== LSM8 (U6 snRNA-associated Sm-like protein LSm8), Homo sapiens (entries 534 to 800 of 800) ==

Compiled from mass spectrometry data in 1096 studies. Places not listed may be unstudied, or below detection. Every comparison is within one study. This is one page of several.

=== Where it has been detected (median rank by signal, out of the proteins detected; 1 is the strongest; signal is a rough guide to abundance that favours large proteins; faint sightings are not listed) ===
* HFF-1 cells	no. 2300 of 4700 (4 studies, 1200 to 2600)
* Flp-In T-REx 293 cells	no. 3000 of 8300 (1 study)
* exocrine pancreas parenchyma	no. 1700 of 2500 (1 study)
* femoral artery	no. 2000 of 3600 (1 study)
* THP-1 cells (Homo sapiens with Mycobacterium marinum)	no. 1900 of 3100 (1 study)
* N/TERT-1 keratinocytes	no. 2800 of 6900 (1 study)
* 451Lu cells	no. 2100 of 4000 (1 study)
* SaOS-2 cells	no. 2800 of 7000 (1 study)
* metastatic pancreatic ductal adenocarcinoma tumor	no. 2800 of 7000 (1 study)
* GP2d cells	no. 2700 of 6200 (1 study)
* A549 cells	no. 2800 of 6500 (23 studies, middle half 2000 to 3400)
* ARPE-19 cells	no. 2800 of 6600 (2 studies, 1400 to 4100)
* colon mucosa	no. 2100 of 3700 (4 studies, 1600 to 2100)
* SGBS preadipocytes	no. 1700 of 2600 (1 study)
* Caco-2 cells	no. 2400 of 4900 (6 studies, 1500 to 3600)
* SiHa cells (Homo sapiens with Human papillomavirus type 16)	no. 2200 of 3900 (1 study)
* T24 cells	no. 1900 of 3000 (3 studies, 670 to 1900)
* OMM2.3 cells	no. 2000 of 3300 (1 study)
* hippocampus	no. 2400 of 4800 (1 study)
* pancreatic tumor	no. 3100 of 8200 (2 studies, 1400 to 4900)
* Tig120 fibroblasts	no. 2000 of 3500 (1 study)
* stem cell-derived cerebral organoids	no. 2600 of 5600 (1 study)
* diffuse intrinsic pontine glioma cells	no. 2000 of 3300 (1 study)
* bone marrow mesenchymal stem cells	no. 2200 of 4000 (1 study)
* organotypic epidermis	no. 2900 of 6700 (1 study)
* CD34+ hematopoietic stem/progenitor cells	no. 2900 of 7000 (1 study)
* endothelial cells	no. 2300 of 4300 (1 study)
* kidney tubulointerstitium	no. 2900 of 6800 (1 study)
* urothelial tumor cells	no. 2200 of 3700 (1 study)
* 293T cells	no. 2600 of 5400 (2 studies, 1000 to 4200)
* lymphoblastoid cells	no. 1800 of 2700 (1 study)
* foreskin fibroblasts	no. 1900 of 3000 (3 studies, 1700 to 3800)
* KMS-34 cells	no. 2400 of 4700 (1 study)
* NCI-H838 cells	no. 2000 of 3100 (1 study)
* temporal cortex	no. 2600 of 5300 (1 study)
* embryoid bodies	no. 3100 of 7200 (1 study)
* hepatocytes	no. 2300 of 4100 (5 studies, 1100 to 3100)
* VL-17A cells	no. 2800 of 6100 (1 study)
* heart	no. 2100 of 3500 (2 studies, 1900 to 2400)
* pancreatic islets	no. 2500 of 4700 (3 studies, 900 to 2500)
* pancreatic neuroendocrine neoplasm	no. 3000 of 7000 (1 study)
* mesenchymal stem cells	no. 2900 of 6300 (3 studies, 2300 to 4600)
* Hep3B2.1-7 cells	no. 3000 of 6600 (1 study)
* medulla oblongata	no. 2000 of 2900 (1 study)
* KM12C cells	no. 3000 of 6800 (1 study)
* skeletal muscle	no. 2400 of 4200 (3 studies, 1800 to 2900)
* SNU-C5 cells (Homo sapiens with Escherichia coli)	no. 3500 of 9100 (1 study)
* ERα-CALUX cells	no. 2500 of 4700 (1 study)
* craniopharyngioma	no. 2700 of 5300 (1 study)
* LN-229 cells	no. 2000 of 2900 (1 study)
* SNU-C5 cells	no. 3300 of 8000 (1 study)
* Calu-3 cells (Homo sapiens with Severe acute respiratory syndrome coronavirus 2)	no. 3200 of 7400 (3 studies, 900 to 3400)
* Hs 578T cells	no. 2800 of 5800 (1 study)
* mature monocyte-derived dendritic cells	no. 2300 of 3800 (1 study)
* BxPC-3 cells	no. 2200 of 3300 (3 studies, 1300 to 2200)
* SK-MEL-28 cells	no. 3100 of 7000 (2 studies, 1500 to 4800)
* midbrain organoids	no. 3000 of 6300 (1 study)
* kidney cortex	no. 3000 of 6200 (1 study)
* OECM-1 cells	no. 3100 of 6700 (1 study)
* Caco-2 cells (Homo sapiens with Severe acute respiratory syndrome coronavirus 2)	no. 2700 of 5100 (4 studies, 2400 to 3400)
* HFF-1 cells (Homo sapiens with Human betaherpesvirus 5)	no. 2700 of 5100 (1 study)
* bone marrow mesenchymal stromal cells	no. 2700 of 4800 (2 studies, 1800 to 3500)
* right atrial appendage	no. 2400 of 3900 (1 study)
* pancreatic stroma	no. 2800 of 5300 (1 study)
* RERF-LC-KJ cells	no. 2200 of 3300 (1 study)
* bronchial epithelial cells (Homo sapiens with Severe acute respiratory syndrome-related coronavirus)	no. 2800 of 5400 (1 study)
* nasal mucosa	no. 2400 of 4000 (1 study)
* monocyte-derived mature dendritic cells (Homo sapiens with Human alphaherpesvirus 1)	no. 2400 of 3900 (1 study)
* carotid atherosclerotic plaque	no. 2600 of 4400 (1 study)
* bronchial epithelial cells (Homo sapiens with Severe acute respiratory syndrome coronavirus 2)	no. 2900 of 5400 (1 study)
* bronchial epithelial cells	no. 2900 of 5500 (1 study)
* Huh7 cells (Homo sapiens with Severe acute respiratory syndrome coronavirus 2)	no. 3000 of 5900 (2 studies, 2100 to 3900)
* primary hepatocytes	no. 2900 of 5400 (2 studies, 2000 to 3800)
* ABC-1 cells	no. 2300 of 3300 (1 study)
* pericytes	no. 3200 of 6500 (1 study)
* MUTZ-3 cells	no. 2600 of 4200 (1 study)
* C-28/I2 cells	no. 2500 of 3800 (1 study)
* iPSC-derived astrocytes	no. 3300 of 6800 (4 studies, 2300 to 3700)
* heart left ventricle	no. 3300 of 6800 (2 studies, 3200 to 3400)
* OVCAR-8 cells	no. 3200 of 6300 (2 studies, 2000 to 4400)
* cancer-associated fibroblasts	no. 3300 of 6700 (2 studies, 2500 to 4100)
* A-498 cells	no. 3000 of 5300 (2 studies, 1800 to 4200)
* MDA-MB-468 cells	no. 3200 of 6200 (4 studies, 1200 to 3600)
* left ventricle	no. 3100 of 5600 (4 studies, 2900 to 3700)
* HFFF-TERT fibroblasts (Homo sapiens with Human betaherpesvirus 5)	no. 3200 of 6200 (1 study)
* RPTEC/TERT1 cells	no. 2600 of 4000 (1 study)
* MDA-MB-231-LM2 cells	no. 3100 of 5600 (1 study)
* MRC-5 cells (Homo sapiens with Simian adenovirus Y25 with Severe acute respiratory syndrome coronavirus 2)	no. 3200 of 5900 (1 study)
* Huh7 cells (Homo sapiens with MERS coronavirus)	no. 3400 of 6900 (1 study)
* A549 cells (Homo sapiens with Severe acute respiratory syndrome coronavirus 2)	no. 3100 of 5500 (2 studies, 1400 to 4800)
* SNU-423 cells	no. 3400 of 6600 (1 study)
* HBEC3-KT cells	no. 2800 of 4600 (1 study)
* synovial membrane	no. 3500 of 7000 (1 study)
* SCaBER cells	no. 3100 of 5400 (1 study)
* HaCaT cells (Homo sapiens with Human alphaherpesvirus 1)	no. 3200 of 5800 (1 study)
* luminal progenitor cells	no. 3200 of 5800 (1 study)
* MRC-5 cells	no. 3300 of 5900 (1 study)
* right atrium	no. 3100 of 5300 (1 study)
* 1321N1 cells	no. 4400 of 11000 (1 study)
* glioblastoma cells	no. 3700 of 7200 (3 studies, 660 to 5400)
* thoracic aorta	no. 3600 of 6800 (1 study)
* prostate cancer organoids	no. 3600 of 7100 (1 study)
* cancer cell lines	no. 3600 of 6900 (2 studies, 3600 to 3700)
* Panc 10.05 cells	no. 3200 of 5500 (1 study)
* intermediate monocytes	no. 2800 of 4100 (1 study)
* NALM-6 cells	no. 4000 of 8100 (1 study)
* TEX cells	no. 3700 of 6800 (1 study)
* CA1 region of hippocampus	no. 3300 of 5300 (1 study)
* Ishikawa cells	no. 3800 of 6800 (1 study)
* testis	no. 3500 of 5700 (1 study)
* tumor	no. 3600 of 6200 (1 study)
* OCI-Ly1 cells	no. 4100 of 7900 (1 study)
* 293T cells (Homo sapiens with Severe acute respiratory syndrome coronavirus 2)	no. 4000 of 7600 (1 study)
* entorhinal cortex	no. 3200 of 4800 (1 study)
* left atrium	no. 3400 of 5300 (1 study)
* K029A cells	no. 3800 of 6300 (1 study)
* placenta barrier model	no. 4000 of 7000 (1 study)
* HCCLM3 cells	no. 3700 of 5800 (1 study)
* LM2 cells	no. 4200 of 7400 (1 study)
* NCI-H1568 cells	no. 4100 of 7200 (1 study)
* JJN-3 cells	no. 4500 of 8400 (1 study)
* proximal tubular epithelial cells	no. 3900 of 6400 (1 study)
* MEL202 R625G-DEG cells	no. 4400 of 7900 (1 study)
* fibroblasts	no. 4300 of 7300 (3 studies, 780 to 4600)
* MCF7 and T47D cells	no. 4400 of 7400 (1 study)
* iPSC-derived neural cells	no. 4600 of 8300 (1 study)
* GSC456 glioblastoma stem cells	no. 4300 of 7000 (1 study)
* fibroblasts (Homo sapiens with Human betaherpesvirus 5)	no. 4200 of 6900 (1 study)
* liver sinusoidal endothelial cells	no. 4300 of 6800 (1 study)
* kidney tubular epithelial cells	no. 5100 of 9200 (1 study)
* trophectoderm-like cells	no. 5000 of 8600 (1 study)
* prefrontal cortex	no. 5100 of 8500 (1 study)
* A549-hACE2 cells (Homo sapiens with Severe acute respiratory syndrome coronavirus 2)	no. 4500 of 6700 (1 study)
* A549-hACE2 cells	no. 4500 of 6700 (1 study)
* fibroblasts (Homo sapiens with Murine respirovirus)	no. 4700 of 7300 (1 study)
* white matter	no. 4600 of 6900 (1 study)
* retinal pigment epithelium	no. 4800 of 7100 (1 study)
* NCI-H929 cells	no. 5400 of 8500 (1 study)

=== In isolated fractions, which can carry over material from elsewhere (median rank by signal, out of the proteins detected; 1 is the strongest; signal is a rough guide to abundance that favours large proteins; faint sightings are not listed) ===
* HEK293 cells, Sarkosyl-soluble fraction	no. 240 of 3300 (1 study)
* HEK293 cells, nucleoplasm	no. 280 of 4000 (1 study)
* IMR-90 cells, soluble fraction	no. 450 of 7100 (1 study)
* HEK293F cells, nucleus	no. 450 of 5100 (1 study)
* U2OS cells, chromatin	no. 380 of 3600 (2 studies, 340 to 430)
* SW480 cells, culture medium	no. 470 of 5100 (1 study)
* MDA-MB-231 cells, nucleus	no. 450 of 4600 (1 study)
* A549 cells, nucleus	no. 300 of 1500 (1 study)
* foreskin fibroblasts, nucleus	no. 570 of 4500 (1 study)
* U2OS cells, nucleus	no. 430 of 2300 (2 studies, 350 to 500)
* BxPC-3 cells, culture medium	no. 470 of 2600 (1 study)
* HL-60 cells, nucleus	no. 420 of 1900 (1 study)
* BEAS-2B cells, nucleus	no. 640 of 3600 (1 study)
* LS1034 cells, culture medium	no. 820 of 5700 (1 study)
* HCT116 cells, cytoplasm	no. 670 of 3200 (1 study)
* HEK293F cells, cytosol	no. 640 of 2900 (1 study)
* HAP1 cells, nucleus	no. 600 of 2400 (1 study)
* HEK293F cells, cytoplasm	no. 940 of 5700 (1 study)
* HD-MB03 cells, nucleus	no. 600 of 2200 (1 study)
* U2OS cells, microtubule-enriched residue	no. 690 of 2800 (1 study)
* neuroblastoma xenograft, plasma membrane	no. 890 of 4500 (1 study)
* HEK293 cells, chromatin	no. 900 of 4500 (1 study)
* fetal cortex cerebroids, cellular CHAPS-soluble fraction	no. 720 of 2700 (1 study)
* HCT116 cells, nucleus	no. 720 of 2700 (1 study)
* HEK293 cells, culture medium	no. 700 of 2500 (1 study)
* KBM-7 cells, chromatin	no. 800 of 3200 (1 study)
* engineered vascular tissue, soluble extract	no. 1300 of 8100 (1 study)
* Jurkat cells, extracellular vesicles	no. 1000 of 4600 (1 study)
* MDA-MB-231 cells, cytosol	no. 970 of 4200 (1 study)
* retina, lysis buffer extract	no. 1000 of 4400 (1 study)
* HEK293 cells, soluble fraction	no. 1100 of 4200 (1 study)
* BEAS-2B cells, cytoplasm	no. 1100 of 3800 (1 study)
* engineered vascular tissue, ECM-enriched extract (guanidine)	no. 2200 of 7800 (1 study)

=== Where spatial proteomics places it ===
* nucleus	Flp-In 293 cells, U2OS cells, HEK293 cells, SGBS preadipocytes, HCT116 cells, CFBE41o- cells

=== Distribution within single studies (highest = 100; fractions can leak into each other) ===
* SD-1 cells 100, SKM-1 cells 97, NB4 cells 96, MM6 cells 90, down to SIG-M5 cells 42
* white adipose tissue 100, stromal vascular fraction 80, adipocytes 34
* PH5CH hepatocytes 100, SNU-387 cells 97, Hep3B cells 92, SNU-182 cells 79, down to PLC/PRF/5 cells 35
* SW1990 cells 100, HPAC cells 95, PANC-1 cells 73, AsPC-1 cells 50, down to MIA PaCa-2 cells 19
* PH5CH-LTm cells 100, PH5CM-LTb1 cells 90, PH5CH cells 84, SNU-387 cells 81, down to PLC/PRF/5 cells 29
* SH-SY5Y cells 100, NLF cells 47, NBL-S cells 33
* gastric tumor tissue immune cells 100, gastric tumor stroma 42, gastric tumor tissue 38

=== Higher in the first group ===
* PeS-9 (4 µM, 48 h) vs DMSO vehicle, in human 22Rv1 prostate cancer cells: 1.8× (n=3)
* vemurafenib (24 h) vs untreated, in human A375 melanoma cells: 1.8× (n=3)
* RTCB knockout vs non-targeting control, both pre-treated with interferon alpha, in human A549 lung adenocarcinoma cells pre-treated with interferon alpha: quantified only in RTCB KO (n=4)
* doxycycline-induced EWSR1-FLI1 knockdown vs untreated, in human A673 Ewing sarcoma cells with doxycycline-inducible EWSR1-FLI1 shRNA: 2.1× (n=3)
* SARS-CoV-2 infection vs mock, in primary human brain astrocytes cultured from healthy cortical tissue: 1.3× (n=3)
* HIV-1 and SARS-CoV-2 co-infection vs mock, in primary human brain astrocytes cultured from healthy cortical tissue: 1.3× (n=3)
* COVID-19 patients vs healthy controls, in high-abundance-protein-depleted serum from adult humans: 1.3× (n=7)
* 10 µM tebufenpyrad vs DMSO, 24 h, in differentiated human HepaRG liver cells: 11× (n=3)
* HNF4A DNA-binding domain deletion vs wild type, at day 9, in hepatic progenitor cells (day 9 of differentiation) derived from human embryonic stem cells: 1.8× (n=4)
* day 12 vs day 0 of neuronal differentiation, in H9 human embryonic stem cells differentiating into induced neurons by NGN2 induction: 1.3× (n=2)
* iPSC 201B7 vs parental dermal fibroblasts, in human induced pluripotent stem cells 201B7 vs human dermal fibroblasts HDF1388 in culture: 2.2× (n=3)
* day 17 of differentiation vs day 0, in human induced pluripotent stem cells differentiated into keratinocytes in culture: 2× (n=5)
* day 7 of differentiation vs day 0 iPSCs, in human Ff-I01 iPSCs differentiated into hepatocyte-like cells in 2D culture: 1.4× (n=3)
* formalin-fixed paraffin-embedded vs fresh frozen preservation, in WHO grade I meningioma tumour tissue from patients: 3.7× (n=8)
* pancreatoblastoma vs normal, in formalin-fixed paraffin-embedded pancreas tissue from people: 2.2× (n=9)
* doxycycline-induced EWSR1-FLI1 knockdown vs untreated, in human POE Ewing sarcoma cells with doxycycline-inducible EWSR1-FLI1 shRNA: 2.5× (n=3)
* 10 µM TBBPA vs DMSO (8 days), in in vitro differentiated human SGBS adipocytes: 2.5× (n=4)
* 10 µM TCBPA vs DMSO (8 days), in in vitro differentiated human SGBS adipocytes: 1.7× (n=4)
* differentiated vs undifferentiated, wild type, in human SH-SY5Y neuroblastoma cells: 2.1× (n=3)
* periprosthetic joint infection vs non-infectious arthroplasty failure, in sonicate fluid from arthroplasty components removed at revision surgery from people: 2.7× (n=24)
* TNF plus cycloheximide (24 h) vs before treatment, in culture supernatant of human THP-1 cells: 2.2× (n=4)
* H2O2 (60 min) vs untreated, in chromatin fraction of human U2OS cells: 2.4× (n=4)

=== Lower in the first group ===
* EBV infection (2 days) vs uninfected, in primary B cells isolated from human peripheral blood and cultured: 1.5× (n=3)
* adipogenic differentiation (14 days) vs undifferentiated, in human bone marrow-derived mesenchymal stromal cells expanded in culture: 2.9× (n=5)
* BT-549 triple-negative breast cancer cells vs non-tumorigenic MCF-10A cells, in human BT-549 breast cancer cells vs human MCF-10A breast epithelial cells: 1.5× (n=9)
* neurons vs neural progenitor cells, in cortical neurons differentiated from human induced pluripotent stem cells vs neural progenitor cells differentiated from human induced pluripotent stem cells: 1.7× (n=6)
* cortical organoids (IDMA medium) vs undifferentiated iPSCs, in 10-week cortical organoids differentiated from human induced pluripotent stem cells vs human induced pluripotent stem cells (UCLiOO017-A-1 line): 1.7× (n=3)
* cortical organoids (BrainPhys medium) vs undifferentiated iPSCs, in 10-week cortical organoids differentiated from human induced pluripotent stem cells vs human induced pluripotent stem cells (UCLiOO017-A-1 line): 2.4× (n=3)
* 90 days of differentiation vs undifferentiated stem cells, in human neocortex-derived neuroepithelial stem cell cultures: 2.2× (n=3)
* rosiglitazone vs solvent control, in adipocytes differentiated in culture from stromal vascular fraction cells of human subcutaneous adipose tissue: 1.9× (n=7)
* HSV-1 infection 36 h vs 0 h, in human gingival fibroblasts cultured in vitro: 1.6× (n=3)
* HSV-1 infection 48 h vs 0 h, in human gingival fibroblasts cultured in vitro: 1.9× (n=3)
* HSV-1 infection 72 h vs 0 h, in human gingival fibroblasts cultured in vitro: 1.8× (n=3)
* CSC-enriched spheroids in serum-free 3D culture vs adherent parental cells in serum-containing medium, in human HCT116 colorectal cancer cells: 3.9× (n=3)
* MG132 vs DMSO in cysteine-free medium, in human HEK293T cells: 1.7× (n=4)
* MG132 (from 2 h after infection) vs no MG132, in vaccinia virus infection at 12 h, in human HFFF-TERT fibroblasts: 1.4× (n=3)
* ionizing radiation-induced senescence vs proliferating cells, in human hTERT RPE-1 retinal pigment epithelial cells: 1.9× (n=4)
* Ngn2-induced neurons (18 days) vs hiPSCs, in human hiPSC-derived Ngn2-induced neurons vs human hiPSCs: 2× (n=2)
* day 40 neurons vs undifferentiated iPSCs, in human iPSC-derived NGN2-induced glial-free excitatory neurons (igNeurons) differentiated from iPSCs: 1.8× (n=3)
* day 14 of neuronal induction vs undifferentiated iPSCs, in human iPSC-derived cells carrying doxycycline-inducible NGN2, cultured feeder-free: 1.6× (n=3)
* passage 0 vs day 17 of differentiation, in human induced pluripotent stem cells differentiated into keratinocytes in culture: 1.9× (n=5)
* day 7 of neuronal differentiation vs undifferentiated iPSCs, in human KOLF2.1J iPSCs differentiated into neurons in culture: quantified only in day 0 (n=5)
* HSV-1 (MOI 1, 5 days) vs mock infection, in human iPSC-derived (KOLF2.1J) neurons differentiated for 21 days: 1.6× (n=3)
* day 17 of differentiation vs day 0 iPSCs, in human Ff-I01 iPSCs differentiated into hepatocyte-like cells in 2D culture: 1.4× (n=2)
* day 21 of differentiation vs day 0 iPSCs, in human Ff-I01 iPSCs differentiated into hepatocyte-like cells in 2D culture: 1.8× (n=3)
* ATP6V1E1 knockdown vs non-targeting control, in lysosomes isolated by Lyso-IP from human K562 CRISPRi cells (total lysosomal extract): 1.4× (n=3)
* apalutamide-resistant vs parental, in human LNCaP prostate cancer cells grown as 3D organoids in matrix: 1.7× (n=4)
* classical Hodgkin lymphoma cells vs small lymphocytic lymphoma cells, in laser-microdissected cells from FFPE lymph node tissue of a patient with composite lymphoma: 2.4× (n=4, technical repeats)
* M2 macrophages vs monocytes, in monocyte-derived myeloid cells from healthy human blood donors vs monocytes from healthy human blood donors: 1.7× (n=3)
* ruxolitinib vs untreated, both in hypoxia (1% O2), in mitochondria isolated from human MCF-7 cells: 18×
* palbociclib (7 days) vs DMSO, in serum-containing medium, in human MDA-MB-231 breast cancer cells: 1.5× (n=2)
* palbociclib (7 days) vs DMSO, serum-free medium for the last 24 h, in human MDA-MB-231 breast cancer cells: 1.4× (n=3)
* wheldone (1 µM, 24 h) vs DMSO, in human OVCAR3 ovarian cancer cells: 1.5× (n=3)
* PC3 prostate cancer cells vs benign RWPE-1 cells, both in MEM, in human PC3 prostate cancer cells vs human RWPE-1 benign prostate epithelial cells: 1.6× (n=3)
* doxycycline-induced EWSR1-FLI1 knockdown vs untreated, in human RD-ES Ewing sarcoma cells with doxycycline-inducible EWSR1-FLI1 shRNA: 1.5× (n=3)
* day 18 vs day 0 of neuronal induction, 2D culture, in human ReNcell neural stem cells differentiated into neurons: 1.5× (n=2)
* day 8 vs day 0 of neuronal induction, 3D culture, in human ReNcell neural stem cells differentiated into neurons: 1.4× (n=2)
* day 18 vs day 0 of neuronal induction, 3D culture, in human ReNcell neural stem cells differentiated into neurons: 2.1× (n=2)
* palbociclib alone (enlarged) vs palbociclib plus Torin1 for 6 days, in human RPE1 cells arrested in G1 with palbociclib: 1.4× (n=3)
* enlarged cells vs contact-inhibited cells, both in palbociclib for 6 days, in human RPE1 cells arrested in G1 with palbociclib: 1.3× (n=3)
* 500 nM decitabine vs untreated, in human SKOV3-IP1 ovarian cancer cells: 1.6× (n=3)
* primary ciliary dyskinesia vs cystic fibrosis before therapy, in sputum of adults and adolescents: 1.7× (n=29)
* etoposide-resistant WERI-ETOR vs parental WERI-RB1, in human WERI-RB1 retinoblastoma cells: 1.7× (n=5)

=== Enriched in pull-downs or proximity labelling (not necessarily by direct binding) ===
* nanoparticle set A enrichment vs no nanoparticles, in human cerebrospinal fluid peptides in the flow-through of mixed-mode anion exchange glycopeptide enrichment: quantified only in Nanoparticle A (n=2)
* RBM42-APEX2 pull-down vs parental control without APEX2, untreated, in streptavidin pull-downs of biotinylated nuclear proteins from human HCT116 cells: quantified only in RBM42-APEX2 untreated (n=3)
* RBM42-APEX2 pull-down vs parental control without APEX2, both etoposide-treated, in streptavidin pull-downs of biotinylated nuclear proteins from human HCT116 cells: quantified only in RBM42-APEX2 etoposide (n=3)
* UTP4-GFP pull-down vs control, in anti-GFP pull-downs from human HCT116 cells: 6.4× (n=3)
* EYA4-APEX vs cytosolic APEX, in APEX proximity-labelling streptavidin pull-downs from human HEK293 cells expressing mu-opioid receptor: 13× (n=3)
* BirA*Flag-tLT330 pull-down vs BirA*Flag alone, in streptavidin pull-downs from human HEK293 cells: 2.9× (n=3)
* tLT330-BirA*Flag pull-down vs BirA*Flag alone, in streptavidin pull-downs from human HEK293 cells: 3× (n=3)
* hydroxylamine-treated (S-palmitoylated protein enrichment) vs no hydroxylamine control, in acyl-biotin exchange streptavidin pull-downs from human HEK293 cells: quantified only in hydroxylamine (n=4)
* H1.2 pull-down vs empty beads, in Strep-Tactin pull-downs from human HEK293T cell lysate: 15× (n=3)
* probe BG135 pull-down vs control beads, in streptavidin bead pull-downs from lysate of human INA-6 myeloma cells: quantified only in probe BG135 (n=3)
* vA-202 lncRNA pull-down vs beads-only control, in streptavidin bead pull-downs from human ovarian cancer epithelial cell lysate: quantified only in vA-202 RNA (n=3)
* CDK11 pull-down vs rabbit IgG, DMSO-treated cells, in pull-downs from nuclear and chromatin lysates of human THP-1 cells: quantified only in CDK11 DMSO (n=3)
* CDK11 pull-down vs rabbit IgG, OTS964-treated cells, in pull-downs from nuclear and chromatin lysates of human THP-1 cells: quantified only in CDK11 OTS964 (n=3)

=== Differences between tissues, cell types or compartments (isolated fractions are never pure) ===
* embryonal carcinoma cells vs foreskin fibroblasts, in Homo sapiens: 1.7× higher (n=3)
* primary adipocytes vs stromal vascular fraction, in Homo sapiens: 2.3× lower (n=7)
* CAF secretome vs colorectal cancer cell secretome, in Homo sapiens culture medium: 1.4× lower (n=9)
* nucleus vs cytoplasm in mock-infected cells, in Homo sapiens cultured cells: 8.2× higher (n=4)
* embryonic stem cells vs foreskin fibroblasts, in Homo sapiens: 2× higher (n=3)
* nuclear vs cytoplasmic fraction, mock-infected, in Homo sapiens foreskin fibroblasts: 10× higher (n=3)
* nuclear fraction vs cytoplasmic fraction, in Homo sapiens HEK293F cells: 2.8× higher (n=4)
* HepG2 cells vs PH5CH hepatocytes, in Homo sapiens: 2× lower (n=3)
* HUVECs vs iPSCs, in Homo sapiens: 2.4× lower (n=3)
* stroma vs tumor epithelium, in Homo sapiens: 1.6× lower (n=15)

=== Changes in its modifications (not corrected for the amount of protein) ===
* S49 phosphorylation (O95777): 10% serum (10 min) vs untreated, in human DLD-1 cells: 23× lower (n=4)
* S49 phosphorylation (O95777): 10% serum (10 min) vs untreated, in human ML-1 cells: 30× lower (n=4)